**Homo sapiens CYFIP1, Cytoplasmic FMR1-interacting protein 1 (entries 1 to 263 of 1055)**

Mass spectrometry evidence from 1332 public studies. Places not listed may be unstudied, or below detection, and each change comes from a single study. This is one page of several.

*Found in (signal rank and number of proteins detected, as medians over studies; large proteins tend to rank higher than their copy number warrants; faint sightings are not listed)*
  blood platelets	no. 120 of 2600 (4 studies, 79 to 300)
  D283 Med cells	no. 280 of 9600 (1 study)
  endothelial cells	no. 200 of 4300 (1 study)
  MRC-5 cells (Homo sapiens with Simian adenovirus Y25 with Severe acute respiratory syndrome coronavirus 2)	no. 250 of 5900 (1 study)
  pleura	no. 270 of 5500 (1 study)
  meibomian gland carcinoma cells	no. 240 of 3800 (1 study)
  platelets	no. 220 of 3100 (7 studies, 180 to 420)
  macrophages	no. 240 of 3600 (2 studies, 180 to 300)
  LM2 cells	no. 350 of 7400 (1 study)
  nasal mucosa	no. 260 of 4000 (1 study)
  craniopharyngioma	no. 250 of 3600 (1 study)
  internal thoracic artery endothelial cells	no. 230 of 3000 (1 study)
  kidney tubular epithelial cells	no. 420 of 9200 (1 study)
  Ewing sarcoma xenograft tumors (Homo sapiens with Mus musculus)	no. 330 of 5600 (1 study)
  cervical squamous cell carcinoma cells	no. 360 of 6300 (1 study)
  TEX cells	no. 370 of 6800 (1 study)
  A549 cells (Homo sapiens with Simian adenovirus Y25 with Severe acute respiratory syndrome coronavirus 2)	no. 370 of 6400 (1 study)
  liver sinusoidal endothelial cells	no. 390 of 6800 (1 study)
  iris	no. 250 of 2800 (1 study)
  mural thrombus	no. 200 of 1700 (1 study)
  bone marrow stromal stem cells	no. 300 of 3700 (1 study)
  OE19 cells	no. 290 of 3200 (1 study)
  colon cancer cells	no. 400 of 6100 (1 study)
  HFFF2 cells	no. 440 of 6700 (1 study)
  GAMG cells	no. 460 of 7000 (2 studies, 320 to 590)
  A549-hACE2 cells	no. 460 of 6700 (1 study)
  HFFF2 cells (Homo sapiens with Human betaherpesvirus 5)	no. 460 of 6800 (1 study)
  iPSC-derived microglia	no. 390 of 4800 (4 studies, 85 to 730)
  A549-hACE2 cells (Homo sapiens with Severe acute respiratory syndrome coronavirus 2)	no. 460 of 6700 (1 study)
  TIG-3 cells	no. 470 of 6700 (1 study)
  placenta barrier model	no. 490 of 7000 (1 study)
  GSC456 glioblastoma stem cells	no. 490 of 7000 (1 study)
  MEL202 R625G-DEG cells	no. 520 of 7900 (1 study)
  urothelial tumoroids	no. 370 of 3800 (1 study)
  UPMM2 cells	no. 330 of 3000 (1 study)
  UPMM3 cells	no. 350 of 3200 (1 study)
  dermal microvascular endothelial cells	no. 500 of 6700 (2 studies, 410 to 590)
  iPSC-derived macrophages	no. 420 of 4500 (4 studies, 220 to 960)
  HFE145 cells	no. 310 of 2400 (1 study)
  pancreatic neuroendocrine neoplasm	no. 540 of 7000 (1 study)
  HCCLM3 cells	no. 510 of 5800 (1 study)
  iPSC-derived astrocytes (Homo sapiens with JC polyomavirus)	no. 580 of 7600 (1 study)
  UPMD2 cells	no. 390 of 3200 (1 study)
  brain microvascular endothelial cells	no. 480 of 4900 (5 studies, 420 to 1400)
  RS4;11 cells	no. 550 of 5800 (1 study)
  tumor pericytes	no. 540 of 5600 (1 study)
  striatum	no. 210 of 840 (1 study)
  NCI-H1568 cells	no. 610 of 7200 (1 study)
  osteoblasts	no. 610 of 7100 (1 study)
  Tig120 fibroblasts	no. 430 of 3500 (1 study)
  bronchial epithelial cells	no. 550 of 5500 (1 study)
  lung microvascular endothelial cells	no. 500 of 4600 (1 study)
  bronchial epithelial cells (Homo sapiens with Severe acute respiratory syndrome-related coronavirus)	no. 550 of 5400 (1 study)
  monocyte-derived dendritic cells	no. 350 of 2100 (1 study)
  RT-112 cells	no. 380 of 2600 (1 study)
  cerebellar white matter	no. 230 of 890 (1 study)
  GP2d cells	no. 600 of 6200 (1 study)
  dorsal subventricular zone	no. 220 of 770 (1 study)
  BJ-5ta cells	no. 620 of 6400 (1 study)
  A549 cells (Homo sapiens with Human adenovirus C serotype 5)	no. 580 of 5600 (1 study)
  urothelial tumor cells	no. 480 of 3700 (1 study)
  mesangial cells	no. 650 of 6800 (1 study)
  HPNE cells	no. 560 of 4900 (1 study)
  TT cells	no. 720 of 8100 (1 study)
  glomerulus	no. 340 of 1800 (4 studies, 180 to 1100)
  MKN45 cells	no. 410 of 2400 (1 study)
  LX-2 cells	no. 710 of 7300 (2 studies, 690 to 730)
  tumor	no. 660 of 6200 (1 study)
  head and neck squamous cell carcinoma tumor	no. 810 of 9200 (1 study)
  intestinal epithelial cell monolayers	no. 630 of 5500 (1 study)
  bone marrow mesenchymal stem cells	no. 630 of 5500 (2 studies, 540 to 730)
  LNCaP AI cells	no. 700 of 6700 (1 study)
  451Lu cells	no. 540 of 4000 (1 study)
  MRC-5 cells	no. 580 of 4700 (2 studies, 250 to 920)
  adipose tissue mast cells	no. 460 of 3000 (1 study)
  A673 cells	no. 660 of 5900 (2 studies, 390 to 930)
  trophoblast stem cells	no. 570 of 4400 (1 study)
  retinal pigment epithelium	no. 730 of 7100 (1 study)
  HaCaT cells (Homo sapiens with Human alphaherpesvirus 1)	no. 660 of 5800 (1 study)
  PSN1 cells	no. 820 of 8900 (1 study)
  temporal lobe	no. 540 of 3800 (1 study)
  C-33 A cells	no. 320 of 1400 (1 study)
  bronchial epithelial cells (Homo sapiens with Severe acute respiratory syndrome coronavirus 2)	no. 640 of 5400 (1 study)
  KBM-7 cells	no. 760 of 7500 (1 study)
  substantia nigra	no. 630 of 5000 (2 studies, 340 to 910)
  LGG275 astrocytoma cells	no. 650 of 5300 (1 study)
  ME-1 cells	no. 680 of 5800 (1 study)
  dermal lymphatic endothelial cells	no. 610 of 4600 (1 study)
  honeycomb cyst airway	no. 530 of 3500 (1 study)
  ovarian tumor	no. 760 of 7300 (3 studies, 710 to 1700)
  kidney tubules	no. 630 of 5000 (1 study)
  SW1710 cells	no. 450 of 2500 (1 study)
  NBL-S cells	no. 560 of 3900 (1 study)
  cancer-associated fibroblasts	no. 740 of 6700 (2 studies, 630 to 860)
  SKOV3-IP1 cells	no. 730 of 6300 (1 study)
  ReN-derived astrocytes	no. 440 of 2300 (1 study)
  synovial membrane	no. 770 of 7000 (1 study)
  iPSC-derived myoblasts	no. 700 of 5700 (1 study)
  ovarian carcinoma	no. 610 of 4400 (1 study)
  CHP-212 cells	no. 400 of 1900 (1 study)
  bone marrow-derived mesenchymal stromal cells	no. 240 of 650 (1 study)
  H1299 cells	no. 810 of 7300 (3 studies, 600 to 1200)
  A549 cells (Homo sapiens with Influenza A virus)	no. 880 of 8600 (3 studies, 740 to 2200)
  mammary epithelial and breast cancer cell lines	no. 620 of 4300 (1 study)
  circulating osteoprogenitor cells	no. 510 of 2900 (1 study)
  NB1 cells	no. 870 of 8300 (2 studies, 820 to 920)
  lentoid bodies	no. 890 of 8700 (1 study)
  colorectal adenoma	no. 690 of 5200 (2 studies, 600 to 780)
  mitral valve	no. 520 of 3000 (1 study)
  A2780 cells	no. 820 of 7300 (3 studies, 450 to 900)
  glomeruli	no. 380 of 1600 (3 studies, 360 to 560)
  giant cell tumor of bone cells	no. 810 of 7000 (1 study)
  nasal epithelium ALI culture (Homo sapiens with Severe acute respiratory syndrome coronavirus 2)	no. 640 of 4300 (1 study)
  nasal epithelium ALI culture	no. 640 of 4300 (1 study)
  differentiated neural progenitor cells	no. 750 of 5900 (1 study)
  EA.hy926 cells	no. 870 of 7900 (2 studies, 800 to 930)
  hepatic stellate cells	no. 780 of 6400 (1 study)
  HFF-1 cells (Homo sapiens with Human betaherpesvirus 5)	no. 700 of 5100 (1 study)
  A549 cells (Homo sapiens with Influenza B virus)	no. 720 of 5300 (1 study)
  gastric cancer cell lines	no. 850 of 7500 (1 study)
  U-87 MG cells	no. 710 of 5200 (4 studies, 610 to 1300)
  ovarian clear cell carcinoma cells	no. 770 of 6100 (1 study)
  OECM-1 cells	no. 810 of 6700 (1 study)
  NLF cells	no. 600 of 3600 (1 study)
  KM12L4a cells	no. 750 of 5600 (1 study)
  colon organoids	no. 730 of 5400 (2 studies, 210 to 1300)
  UM-UC-3 cells	no. 640 of 4100 (2 studies, 470 to 820)
  blood neutrophils	no. 660 of 4300 (4 studies, 510 to 1300)
  skin mast cells	no. 540 of 2900 (1 study)
  fibroblastic foci	no. 520 of 2700 (1 study)
  synovial fibroblasts	no. 780 of 6000 (1 study)
  cerebellar cortex	no. 280 of 790 (1 study)
  monocyte-derived macrophages	no. 630 of 3900 (10 studies, middle half 280 to 860)
  COR-L24 cells	no. 930 of 8500 (1 study)
  SW1990 cells	no. 840 of 7000 (1 study)
  thoracic aorta	no. 830 of 6800 (1 study)
  T24 cells	no. 760 of 5700 (3 studies, 750 to 920)
  RERF-LC-KJ cells	no. 580 of 3300 (1 study)
  patient-derived tumoroids	no. 820 of 6600 (1 study)
  BJ fibroblasts	no. 510 of 2500 (1 study)
  pancreatic tumor	no. 730 of 5100 (4 studies, 620 to 1600)
  parietal cortex	no. 620 of 3700 (1 study)
  LS1034 cells	no. 900 of 7900 (1 study)
  iPSC-derived midbrain progenitor cells	no. 840 of 6700 (1 study)
  small airway	no. 530 of 2600 (1 study)
  kidney cortex	no. 620 of 3600 (2 studies, 480 to 760)
  KM12 cells	no. 760 of 5500 (2 studies, 670 to 860)
  KURAMOCHI cells	no. 740 of 5100 (1 study)
  THP-1 macrophages (Homo sapiens with Vaccinia virus)	no. 880 of 7200 (1 study)
  92-1 cells	no. 560 of 2900 (1 study)
  colorectal cancer organoids	no. 820 of 6200 (3 studies, 580 to 1300)
  subplate	no. 300 of 830 (1 study)
  sonicate fluid	no. 550 of 2700 (1 study)
  N/TERT keratinocytes	no. 730 of 4700 (1 study)
  thyroid gland	no. 690 of 4100 (2 studies, 640 to 740)
  spinal cord	no. 310 of 820 (1 study)
  iPSC-derived endothelial cells	no. 880 of 6700 (1 study)
  SH-SY5Y cells	no. 900 of 7100 (16 studies, middle half 680 to 1700)
  breast tumor	no. 710 of 4400 (6 studies, 470 to 850)
  Ewing sarcoma cells	no. 920 of 7300 (1 study)
  microglia	no. 920 of 7200 (1 study)
  ocular surface	no. 430 of 1600 (1 study)
  bladder cancer cell lines	no. 760 of 4900 (1 study)
  Panc 10.05 cells	no. 810 of 5500 (1 study)
  epidermis	no. 470 of 1900 (3 studies, 220 to 660)
  SNU-C5 cells (Homo sapiens with Escherichia coli)	no. 1000 of 9100 (1 study)
  exocrine pancreas parenchyma	no. 540 of 2500 (1 study)
  lung tumor	no. 760 of 4700 (5 studies, 370 to 1700)
  AsPC-1 cells	no. 700 of 4000 (3 studies, 520 to 730)
  occipital cortex	no. 690 of 3800 (1 study)
  N/TERT-1 keratinocytes	no. 920 of 6900 (1 study)
  colon goblet cells	no. 920 of 6800 (1 study)
  enteroids	no. 890 of 6300 (1 study)
  intestine	no. 570 of 2600 (1 study)
  NUGC-4 cells	no. 540 of 2300 (1 study)
  NCI-H838 cells	no. 630 of 3100 (1 study)
  A431 cells	no. 1000 of 7900 (3 studies, 970 to 2100)
  A-498 cells	no. 830 of 5300 (2 studies, 750 to 910)
  THP-1 cells (Homo sapiens with Semliki Forest virus)	no. 800 of 4900 (1 study)
  gastric tumor tissue immune cells	no. 460 of 1600 (1 study)
  ARPE-19 cells	no. 920 of 6600 (2 studies, 720 to 1100)
  alveoli	no. 430 of 1400 (1 study)
  OKF6/TERT1 cells	no. 740 of 4100 (1 study)
  SaOS-2 cells	no. 960 of 7000 (1 study)
  keratinocytes	no. 740 of 4100 (6 studies, 460 to 1000)
  epidermal keratinocytes	no. 670 of 3400 (2 studies, 430 to 910)
  oral squamous cell carcinoma	no. 780 of 4600 (1 study)
  osteosarcoma cells	no. 970 of 7100 (1 study)
  pancreatic cancer cells	no. 910 of 6300 (3 studies, 790 to 1900)
  RD cells	no. 1000 of 7700 (2 studies)
  high-grade glioma	no. 680 of 3500 (2 studies, 630 to 730)
  liver spheroids	no. 900 of 5900 (1 study)
  U2OS cells	no. 810 of 4800 (20 studies, middle half 580 to 1200)
  SCC13 cells	no. 770 of 4400 (1 study)
  Capan-2 cells	no. 700 of 3700 (2 studies, 530 to 880)
  SW1463 cells	no. 1100 of 8600 (1 study)
  pancreatic stroma	no. 520 of 2000 (1 study)
  BxPC-3 cells	no. 680 of 3300 (3 studies, 670 to 930)
  epithelium overlying fibroblastic foci	no. 590 of 2500 (1 study)
  WM239A cells	no. 990 of 7200 (1 study)
  occipital artery	no. 760 of 4200 (1 study)
  Patu-T cells	no. 620 of 2800 (1 study)
  cholangiocytes	no. 1000 of 7500 (1 study)
  lateral ganglionic eminence	no. 330 of 770 (1 study)
  SU.86.86 cells	no. 1100 of 7900 (1 study)
  MIA PaCa-2 cells	no. 890 of 5600 (10 studies, middle half 660 to 1300)
  LS180 cells	no. 1200 of 11000 (1 study)
  SNU-C5 cells	no. 1100 of 8000 (1 study)
  VCaP cells	no. 1000 of 7100 (1 study)
  ECRF24 cells	no. 690 of 3300 (1 study)
  SK-N-BE(2) cells	no. 980 of 6600 (2 studies, 850 to 1100)
  skin organoid epidermis	no. 1000 of 7100 (1 study)
  H4 cells	no. 870 of 5100 (1 study)
  LM3 cells	no. 880 of 5300 (1 study)
  Huh7 cells (Homo sapiens with MERS coronavirus)	no. 1000 of 6900 (1 study)
  dental pulp stem cells	no. 800 of 4400 (1 study)
  brain	no. 820 of 4500 (4 studies, 480 to 1200)
  iPSC-derived cardiac cells	no. 1000 of 6800 (1 study)
  transplanted colon organoids	no. 840 of 4700 (1 study)
  gingival fibroblasts (Homo sapiens with Human alphaherpesvirus 1)	no. 880 of 5200 (1 study)
  hESC-derived organoids	no. 1000 of 7200 (1 study)
  SK-N-BE(2) cells (Homo sapiens with Human alphaherpesvirus 3)	no. 920 of 5600 (1 study)
  hTERT RPE-1 cells	no. 1000 of 7100 (3 studies)
  breast	no. 800 of 4200 (4 studies, 720 to 1100)
  HUVEC	no. 960 of 6000 (7 studies, 450 to 1200)
  RD cells (Homo sapiens with Enterovirus A71)	no. 630 of 2600 (1 study)
  articular chondrocytes	no. 1100 of 7200 (1 study)
  adipose-derived stem cells	no. 690 of 3100 (1 study)
  uterosacral ligament	no. 370 of 870 (1 study)
  melanoma	no. 1100 of 7300 (3 studies, 290 to 1100)
  THP-1 macrophages	no. 860 of 4800 (9 studies, middle half 500 to 890)
  THP-1 cells (Homo sapiens with Mycobacterium marinum)	no. 690 of 3100 (1 study)
  HUVEC-CS cells	no. 960 of 5900 (1 study)
  MEG-01 cells	no. 1100 of 7300 (2 studies, 800 to 1300)
  bone marrow plasma cells	no. 960 of 5900 (1 study)
  ERα-CALUX cells	no. 860 of 4700 (1 study)
  MDA-MB-468 cells	no. 980 of 6200 (4 studies, 600 to 1000)
  low-grade serous ovarian cancer cells	no. 730 of 3400 (1 study)
  lymphoma cell lines	no. 1200 of 9100 (1 study)
  HSMM-C3 cells	no. 810 of 4100 (1 study)
  BT-20 cells	no. 980 of 6000 (2 studies, 560 to 1400)
  hepatic progenitor cells	no. 740 of 3400 (1 study)
  Ishikawa cells	no. 930 of 5400 (2 studies, 870 to 1000)
  SK-OV-3 cells	no. 840 of 4400 (4 studies, 360 to 1600)
  aortic endothelial cells	no. 1000 of 6100 (2 studies, 610 to 1400)
  CaOV3 cells	no. 910 of 5000 (1 study)
  HEL92.1.7 cells	no. 980 of 5800 (1 study)
  EOL-1 cells	no. 990 of 5900 (1 study)
  proximal tubular epithelial cells	no. 1000 of 6400 (1 study)
  PC-3 cells	no. 990 of 5800 (10 studies, middle half 710 to 1500)
  OE33 cells	no. 880 of 4600 (2 studies, 410 to 1300)
  OV81.2 cells	no. 1100 of 7200 (1 study)
  ML-2 cells	no. 990 of 5800 (1 study)
  HPAC cells	no. 850 of 4300 (2 studies, 760 to 940)
  BT-474 cells	no. 1000 of 5800 (4 studies, 760 to 2900)
  cultured breast cell line	no. 1100 of 6900 (1 study)
  B cells	no. 920 of 4900 (2 studies, 430 to 1400)
  esophageal epithelium	no. 660 of 2500 (1 study)
  SET-2 cells	no. 1000 of 5900 (1 study)
  cultured adipocytes	no. 1000 of 6000 (1 study)
  intermediate monocytes	no. 860 of 4100 (1 study)
  foreskin fibroblasts	no. 730 of 3000 (3 studies, 620 to 990)
  astrocytes	no. 840 of 4000 (3 studies, 510 to 2000)